Protein content of baker's yeast grown overnight in static liquid YPD culture (1 to 314 of 1257)

A sourdough strain of Saccharomyces cerevisiae was grown overnight at 30 °C in rich glucose medium (YPD) in an unshaken tube. Cells were washed and the whole-cell proteome was measured by SWATH mass spectrometry. Without agitation, oxygen supply is poor, so yeast rely mainly on alcoholic fermentation of glucose.

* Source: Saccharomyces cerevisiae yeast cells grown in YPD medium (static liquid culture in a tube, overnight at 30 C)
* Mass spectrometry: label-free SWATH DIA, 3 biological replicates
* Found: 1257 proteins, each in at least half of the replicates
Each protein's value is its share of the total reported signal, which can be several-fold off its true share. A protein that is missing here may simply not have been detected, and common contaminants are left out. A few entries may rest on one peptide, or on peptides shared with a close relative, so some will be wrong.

* CDC19, Pyruvate kinase  16%
* TDH3, Glyceraldehyde-3-phosphate dehydrogenase  3.1%
* CENPK1137D_426, Rps18ap  2.8%
* VIN7_3196, Thiamine pyrophosphate-dependent 2-oxo-acid decarboxylase  2.4%
* CENPK1137D_1155, Phosphoglycerate mutase  1.9%
* RPL13B, 60S ribosomal protein L13  1.8%
* CENPK1137D_4593, RP41  1.8%
* CENPK1137D_5357, 40S ribosomal protein S4  1.8%
* CENPK1137D_4748, Glucose-6-phosphate isomerase  1.8%
* RPS0, 40S ribosomal protein S0  1.6%
* CENPK1137D_3883, Rps13p  1.5%
* CENPK1137D_3482, 40S ribosomal protein S24  1.5%
* CENPK1137D_4777, 40S ribosomal protein S8  1.4%
* CENPK1137D_3003, L33  1.4%
* PGK1, Phosphoglycerate kinase  1.2%
* Q876F7, RPS16  1.1%
* CENPK1137D_4742, Rpl21ap  1.1%
* CENPK1137D_547, Rps31p  1.1%
* CENPK1137D_1419, Rps5p  1%
* CENPK1137D_2083, 60S ribosomal protein L3  1%
* CENPK1137D_1980, Rps15p  1%
* CENPK1137D_709, 60S acidic ribosomal protein P0  0.97%
* CENPK1137D_2315, RP28  0.94%
* CENPK1137D_2503, Small ribosomal subunit protein uS3  0.91%
* CENPK1137D_1068, ATP-dependent RNA helicase eIF4A  0.85%
* CENPK1137D_877, Ribosomal protein L15  0.83%
* SHM2, Serine hydroxymethyltransferase  0.82%
* CENPK1137D_4898, Ribosomal protein L19  0.81%
* CENPK1137D_2390, Glutamate dehydrogenase  0.8%
* CENPK1137D_461, Rpl10p  0.79%
* CENPK1137D_5389, Rpl14bp  0.76%
* CENPK1137D_950, Translationally-controlled tumor protein homolog  0.76%
* CENPK1137D_2940, L30  0.74%
* CENPK1137D_4526, Rps14ap  0.68%
* CENPK1137D_2114, 40S ribosomal protein S7  0.68%
* K7_PDC5, Thiamine pyrophosphate-dependent 2-oxo-acid decarboxylase  0.68%
* CENPK1137D_1679, 60S ribosomal protein L36  0.68%
* CENPK1137D_2872, 60S ribosomal protein L28  0.63%
* CENPK1137D_3051, L16  0.61%
* CENPK1137D_4577, Rpl32p  0.61%
* CENPK1137D_4298, 60S ribosomal protein L27  0.58%
* VIN7_0198, L2  0.56%
* CENPK1137D_724, Ketol-acid reductoisomerase, mitochondrial  0.54%
* CENPK1137D_3146, Rnr4p  0.54%
* CENPK1137D_5371, Small ribosomal subunit protein uS10  0.52%
* CENPK1137D_4214, Elongation factor 2  0.5%
* CENPK1137D_3869, Triosephosphate isomerase  0.5%
* CENPK1137D_1824, Rps23ap  0.46%
* CENPK1137D_5334, 6-phosphogluconate dehydrogenase, decarboxylating  0.45%
* CENPK1137D_3274, 40S ribosomal protein S26  0.44%
* CENPK1137D_4397, Rpl35bp  0.44%
* K7_RPS6A, 40S ribosomal protein S6  0.44%
* CENPK1137D_2309, Rps10ap  0.43%
* CENPK1137D_2237, Large ribosomal subunit protein uL23  0.42%
* OLA1, Obg-like ATPase 1  0.4%
* CENPK1137D_2901, Glutamyl-tRNA synthetase  0.4%
* CENPK1137D_3415, L5  0.39%
* CENPK1137D_3772, Mannose-1-phosphate guanylyltransferase  0.38%
* CENPK1137D_2186, YS27  0.38%
* CENPK1137D_3752, L34  0.38%
* CENPK1137D_4272, Rps17bp  0.35%
* K7_RPL20B, 60S ribosomal protein L20  0.35%
* VIN7_4061, non-chaperonin molecular chaperone ATPase  0.34%
* CENPK1137D_673, Hsp104p  0.34%
* CENPK1137D_4743, Isoleucyl-tRNA synthetase  0.34%
* CENPK1137D_3343, Actin  0.33%
* HXK1, Phosphotransferase  0.3%
* CENPK1137D_4664, Elongation factor 1-alpha  0.3%
* SCRG_00189, Arginyl-tRNA synthetase  0.3%
* CENPK1137D_3503, 5-methyltetrahydropteroyltriglutamate--homocysteine S-methyltransferase  0.29%
* CENPK1137D_3001, Ade5,7p  0.29%
* CENPK1137D_4556, Pyrophosphate phospho-hydrolase  0.28%
* K7_RPL16B, L21  0.27%
* CENPK1137D_624, Yef3p  0.26%
* CENPK1137D_1249, Glyceraldehyde-3-phosphate dehydrogenase  0.25%
* CENPK1137D_3863, Coproporphyrinogen oxidase  0.24%
* CENPK1137D_1503, Pyrimidine-specific carbamoyl phosphate synthase-aspartate carbamoyl transferase  0.24%
* CENPK1137D_3444, Adenosylhomocysteinase  0.24%
* CENPK1137D_2995, 40S ribosomal protein S25  0.23%
* CENPK1137D_723, Transaldolase  0.23%
* EC1118_1N18_0573g, Acc1p  0.23%
* CENPK1137D_5399, sterol 14alpha-demethylase  0.22%
* CENPK1137D_1567, Rpl5p  0.21%
* EC1118_1D0_6326g, Hxt7p  0.21%
* CENPK1137D_749, Aspartyl-tRNA synthetase  0.21%
* CENPK1137D_1436, Homoserine dehydrogenase  0.21%
* CENPK1137D_1387, L37A  0.2%
* ADE17, Ade17p  0.19%
* K7_RPL16A, L21  0.19%
* CENPK1137D_2713, Uncharacterized protein  0.18%
* CENPK1137D_1774, Transketolase  0.18%
* CENPK1137D_148, Small ribosomal subunit protein RACK1  0.18%
* CENPK1137D_3846, Seryl-tRNA synthetase  0.17%
* CENPK1137D_4211, Rpp2bp  0.17%
* VIN7_0768, Lysine--tRNA ligase  0.16%
* CENPK1137D_2582, 40S ribosomal protein S7  0.16%
* CENPK1137D_4048, Histone H2A  0.16%
* CENPK1137D_4987, Phosphoribosylaminoimidazole-succinocarboxamide synthase  0.16%
* CENPK1137D_3979, Aspartate-semialdehyde dehydrogenase  0.16%
* VIN7_4334, S16a  0.16%
* CENPK1137D_2852, Small ribosomal subunit protein uS5  0.16%
* CENPK1137D_5006, glycerol-1-phosphatase  0.15%
* CENPK1137D_109, Sec14p  0.15%
* EC1118_1G1_5677g, Nitric oxide dioxygenase  0.15%
* CENPK1137D_697, Large ribosomal subunit protein eL38  0.15%
* CENPK1137D_634, Hsp60p  0.15%
* CENPK1137D_4457, Phosphotransferase  0.14%
* CENPK1137D_3579, Polyadenylate-binding protein  0.14%
* CENPK1137D_3120, Cystathionine beta-synthase  0.13%
* CENPK1137D_242, ATP-dependent 6-phosphofructokinase  0.13%
* SCP160, Conserved protein involved in the control of ploidy  0.13%
* CENPK1137D_114, alcohol dehydrogenase  0.12%
* CENPK1137D_4675, Vacuolar proton pump subunit B  0.12%
* VIN7_2021, Phosphopyruvate hydratase  0.12%
* CENPK1137D_3299, Phosphotransferase  0.12%
* CENPK1137D_2647, Histone H4  0.12%
* CENPK1137D_1639, Ald6p  0.12%
* CENPK1137D_2246, Wtm1p  0.11%
* CENPK1137D_2328, Nucleolar protein 58  0.11%
* CENPK1137D_1821, Sui3p  0.11%
* K7_SIK1, Nucleolar protein 56  0.11%
* CENPK1137D_4407, Threonine synthase  0.1%
* VIN7_0816, Translation initiation factor RLI1  0.1%
* LIA1, Deoxyhypusine hydroxylase  0.1%
* CENPK1137D_1556, L37  0.1%
* K7_TEF4, K7_Tef4p  0.1%
* CENPK1137D_2646, Histone H3  0.1%
* CENPK1137D_3336, Phosphomannomutase  0.1%
* CENPK1137D_498, Ahp1p  0.098%
* CENPK1137D_5179, Threonyl-tRNA synthetase  0.098%
* CENPK1137D_4977, Efb1p  0.095%
* CENPK1137D_1738, V-type proton ATPase subunit H  0.094%
* CENPK1137D_3683, Protein-synthesizing GTPase  0.094%
* CENPK1137D_4806, Phospho-2-dehydro-3-deoxyheptonate aldolase  0.093%
* CENPK1137D_1673, Acetyl-CoA acetyltransferase  0.092%
* VIN7_1884, Valyl-tRNA synthetase  0.092%
* VIN7_2943, Nucleoside diphosphate kinase  0.089%
* CENPK1137D_808, Ornithine aminotransferase  0.089%
* CENPK1137D_1406, 60S ribosomal protein L39  0.087%
* CENPK1137D_5362, Branched-chain-amino-acid aminotransferase  0.087%
* CENPK1137D_2285, V-type proton ATPase subunit a  0.086%
* CENPK1137D_3459, ATP phosphoribosyltransferase  0.085%
* CENPK1137D_1851, Alpha-1,4 glucan phosphorylase  0.085%
* CENPK1137D_1092, Methylenetetrahydrofolate dehydrogenase [NAD(+)]  0.085%
* SCRG_00818, C1-tetrahydrofolate synthase  0.085%
* CENPK1137D_1538, Leucyl-tRNA synthetase  0.084%
* CENPK1137D_4970, cystathionine gamma-lyase  0.084%
* CENPK1137D_2220, RNA helicase  0.084%
* CENPK1137D_728, Adenylosuccinate lyase  0.082%
* CENPK1137D_3483, Prb1p  0.081%
* HSC82, Hsp90 family chaperone HSC82  0.081%
* FAA4_1, Long-chain fatty acid-CoA ligase  0.081%
* K7_KAP123, K7_Kap123p  0.08%
* CENPK1137D_4905, ATP synthase subunit alpha  0.08%
* CENPK1137D_379, 60S ribosomal protein L6  0.08%
* CENPK1137D_970, UTP--glucose-1-phosphate uridylyltransferase  0.079%
* CENPK1137D_20, Sterol 24-C-methyltransferase  0.078%
* YJR010W, Sulfate adenylyltransferase  0.077%
* K7_NIP1, Eukaryotic translation initiation factor 3 subunit C  0.076%
* RPS1, 40S ribosomal protein S1  0.076%
* CENPK1137D_3593, Pyruvate dehydrogenase E1 component subunit alpha  0.076%
* CENPK1137D_541, Acetyl-coenzyme A synthetase  0.075%
* ILV3, dihydroxy-acid dehydratase  0.075%
* CHC1, Clathrin heavy chain  0.074%
* VIN7_0487, 3-isopropylmalate dehydrogenase  0.074%
* ADE12, Adenylosuccinate synthetase  0.071%
* CENPK1137D_675, HRR25-interacting protein 1  0.07%
* CENPK1137D_2153, Isocitrate dehydrogenase  0.07%
* CENPK1137D_3804, Glycerol-3-phosphate dehydrogenase  0.069%
* CENPK1137D_554, H/ACA ribonucleoprotein complex subunit CBF5  0.069%
* CENPK1137D_5342, Squalene synthase  0.068%
* K7_SSZ1, K7_Ssz1p  0.068%
* CENPK1137D_3811, Histone-glutamine methyltransferase  0.068%
* CENPK1137D_975, Malic enzyme  0.068%
* CENPK1137D_5007, Rpl34bp  0.067%
* CENPK1137D_4858, Mal32p  0.065%
* CENPK1137D_668, GTP-binding nuclear protein  0.065%
* CENPK1137D_1131, YL17  0.065%
* CENPK1137D_4673, Trehalose-6-phosphate synthase  0.064%
* CENPK1137D_451, Actin-depolymerizing factor 1  0.064%
* CENPK1137D_3698, Cdc48p  0.064%
* CENPK1137D_5412, Asparaginyl-tRNA synthetase  0.064%
* SU7_1841, Eukaryotic translation initiation factor 5A  0.063%
* CENPK1137D_5444, Aminopeptidase  0.062%
* CENPK1137D_255, GMP synthase [glutamine-hydrolyzing]  0.062%
* K7_ARO1, Pentafunctional AROM polypeptide  0.062%
* K7_PGM2, Phosphoglucomutase (alpha-D-glucose-1,6-bisphosphate-dependent)  0.062%
* CENPK1137D_2187, Glutaminyl-tRNA synthetase  0.062%
* VIN7_2051, Zuo1p  0.061%
* CENPK1137D_2544, Peptidylprolyl isomerase  0.061%
* CENPK1137D_1899, Polysacc_synt_4 domain-containing protein  0.061%
* CENPK1137D_168, Orotate phosphoribosyltransferase  0.06%
* CENPK1137D_4944, Eukaryotic translation initiation factor 5B  0.06%
* CENPK1137D_1769, Spe3p  0.059%
* CENPK1137D_2933, nicotinamidase  0.058%
* CENPK1137D_2754, Coatomer subunit gamma  0.058%
* MET10, Met10 protein  0.058%
* CENPK1137D_4692, Sup45p  0.056%
* CENPK1137D_1434, Sulfite reductase [NADPH] subunit beta  0.055%
* GCN1, GCN1 isoform 1  0.054%
* ALA1, Alanine--tRNA ligase  0.054%
* CENPK1137D_3028, Formylglycinamide ribonucleotide amidotransferase  0.054%
* VIN7_3211, Phenylalanyl-tRNA synthetase beta subunit  0.053%
* CENPK1137D_4179, Thioredoxin reductase  0.053%
* CENPK1137D_1857, GTP-binding protein RHO1  0.053%
* CENPK1137D_923, V-type proton ATPase subunit C  0.053%
* CENPK1137D_1336, Ssc1p  0.053%
* VIN7_0615, Coatomer subunit alpha  0.052%
* CENPK1137D_2608, Acetyltransferase component of pyruvate dehydrogenase complex  0.052%
* CENPK1137D_382, Dak1p  0.052%
* CENPK1137D_424, thioredoxin-dependent peroxiredoxin  0.052%
* HEM2, Delta-aminolevulinic acid dehydratase  0.051%
* CENPK1137D_1962, Citrulline--aspartate ligase  0.05%
* CENPK1137D_3261, aromatic-amino-acid transaminase  0.05%
* CENPK1137D_594, peptidylprolyl isomerase  0.05%
* CENPK1137D_4469, Histidine biosynthesis trifunctional protein  0.049%
* CENPK1137D_3052, Pil1p  0.049%
* CENPK1137D_5249, Gre3p  0.048%
* CENPK1137D_4343, Phosphotransferase  0.048%
* CENPK1137D_1981, Rpp2ap  0.048%
* PRT1, Eukaryotic translation initiation factor 3 subunit B  0.048%
* K7_ATP2, ATP synthase subunit beta  0.048%
* K7_TRP5, Tryptophan synthase  0.046%
* CENPK1137D_3610, D-lactate ferricytochrome C oxidoreductase  0.046%
* CENPK1137D_3826, Yrb1p  0.046%
* CENPK1137D_747, Sec61p  0.046%
* CLU1, Clustered mitochondria protein homolog  0.046%
* CENPK1137D_4934, Glycine cleavage system H protein  0.045%
* CENPK1137D_3319, Cys-Gly metallodipeptidase DUG1  0.045%
* CENPK1137D_586, Sec13p  0.044%
* CENPK1137D_2899, L6  0.044%
* VIN7_4824, New1p  0.044%
* CENPK1137D_2349, Vma4p  0.043%
* CENPK1137D_1268, Endoplasmic reticulum chaperone BiP  0.043%
* CENPK1137D_3550, L15  0.043%
* CENPK1137D_1395, RP50  0.042%
* CENPK1137D_1653, Cam1p  0.042%
* K7_YRA1, K7_Yra1p  0.042%
* SAM2, S-adenosylmethionine synthase  0.041%
* CENPK1137D_4693, alcohol dehydrogenase  0.041%
* CENPK1137D_3249, glucan 1,3-beta-glucosidase  0.041%
* CENPK1137D_3746, Rpp1ap  0.04%
* CENPK1137D_4456, Protein disulfide-isomerase  0.04%
* CENPK1137D_3547, Serine/threonine-protein phosphatase  0.04%
* CENPK1137D_4822, Serine hydroxymethyltransferase  0.04%
* CENPK1137D_3125, Nsr1p  0.039%
* CENPK1137D_1151, Aminopeptidase  0.039%
* CENPK1137D_3141, Squalene monooxygenase  0.039%
* CENPK1137D_1737, Glutamine synthetase  0.039%
* ADK1, Adenylate kinase  0.039%
* K7_DBP2, ATP-dependent RNA helicase DBP2  0.039%
* CENPK1137D_3436, Arb1p  0.039%
* TY2B-DR3, Transposon Ty2-DR3 Gag-Pol polyprotein  0.038%
* CENPK1137D_275, Rna1p  0.038%
* CENPK1137D_4841, Ssh1p  0.037%
* CENPK1137D_2420, Tryptophanyl-tRNA synthetase  0.037%
* CENPK1137D_1010, Vacuolar protein sorting-associated protein 1  0.037%
* CENPK1137D_3852, Pst2p  0.036%
* CENPK1137D_1281, T-complex protein 1 subunit gamma  0.035%
* VIN7_2388, Phosphoglycerate dehydrogenase  0.035%
* CENPK1137D_2799, Glucose-6-phosphate 1-dehydrogenase  0.035%
* CENPK1137D_4776, Pyruvate dehydrogenase E1 component subunit beta  0.034%
* CENPK1137D_2840, Ribosomal protein  0.034%
* CENPK1137D_1370, Mir1p  0.034%
* CENPK1137D_5376, Ribose-phosphate diphosphokinase  0.034%
* CENPK1137D_4516, Hsp30p  0.034%
* K7_AAT2, Aspartate aminotransferase  0.033%
* TFP1, H(+)-transporting two-sector ATPase  0.033%
* CENPK1137D_1403, Carbamoyl phosphate synthase arginine-specific large chain  0.033%
* SCRG_05639, Heat shock protein SSA1  0.033%
* CENPK1137D_2674, Ribosome biogenesis protein RLP7  0.033%
* EC1118_1D0_7019g, Hpt1p  0.032%
* CENPK1137D_3231, Methionyl-tRNA synthetase  0.032%
* CENPK1137D_1302, Eukaryotic translation initiation factor 2 subunit alpha  0.032%
* CENPK1137D_3658, Mannose-6-phosphate isomerase  0.032%
* ERG20_1, Farnesyl pyrophosphate synthetase  0.032%
* K7_YER156C, K7_Yer156cp  0.032%
* EC1118_1M3_3994g, C-8 sterol isomerase  0.032%
* CENPK1137D_757, S36  0.032%
* VIN7_4528, Ktr1p  0.031%
* CENPK1137D_1688, Rrp12p  0.031%
* CENPK1137D_4036, CCT-alpha  0.031%
* CENPK1137D_1873, Protein transport protein SEC23  0.031%
* K7_RPS27A, 40S ribosomal protein S27  0.031%
* CENPK1137D_3894, Tps2p  0.031%
* CENPK1137D_2676, Citrate synthase  0.031%
* CENPK1137D_4499, Ycp4p  0.031%
* CENPK1137D_2115, Eukaryotic translation initiation factor 4E  0.031%
* CENPK1137D_3628, Ribonucloprotein  0.031%
* CENPK1137D_3854, Mrh1p  0.03%
* CENPK1137D_2217, Bfr1p  0.03%
* CENPK1137D_2384, 40S ribosomal protein S12  0.03%
* CENPK1137D_3841, Aminomethyltransferase  0.03%
* CENPK1137D_2251, L37  0.03%
* CENPK1137D_3345, Tubulin beta chain  0.029%
* CENPK1137D_1875, Dolichol-phosphate mannosyltransferase subunit 1  0.029%
* CENPK1137D_1544, Aspartate protease  0.029%
* CENPK1137D_1554, Kes1p  0.029%
* CENPK1137D_25, Lactoylglutathione lyase  0.029%
* PMA1, Plasma membrane ATPase  0.029%
* VIN7_3869, rRNA biogenesis protein RRP5  0.029%
* CENPK1137D_5345, Alpha-NAC  0.029%
* VIN7_2580, U3 small nucleolar RNA-associated protein 10  0.028%
* CENPK1137D_3891, Paa1p  0.028%
* CENPK1137D_2714, Arp2/3 complex 34 kDa subunit  0.028%
* VIN7_0636, YDL124W-like protein  0.028%
* CENPK1137D_3729, Rpn6p  0.028%
* CENPK1137D_676, Homocysteine/cysteine synthase  0.028%
* RNR2_1, Ribonucleotide-diphosphate reductase (RNR), small subunit  0.027%
* VIN7_0904, T-complex protein 1 subunit zeta  0.027%
* CENPK1137D_4390, T-complex protein 1 subunit delta  0.027%
* VIN7_4314, 6,7-dimethyl-8-ribityllumazine synthase  0.027%
* CENPK1137D_5197, 60S ribosomal protein L8  0.027%
* SCRG_03150, Uncharacterized protein  0.027%

Glycolytic enzymes (pyruvate kinase, glyceraldehyde-3-phosphate dehydrogenase, phosphoglycerate mutase and kinase, glucose-6-phosphate isomerase) and many ribosomal proteins make up the top of the list, with pyruvate decarboxylase further down, as expected for fermenting yeast. Values are each protein's share of the total protein signal, not absolute amounts. Proteins are named from strain-specific yeast databases, so many carry locus tags rather than standard gene names.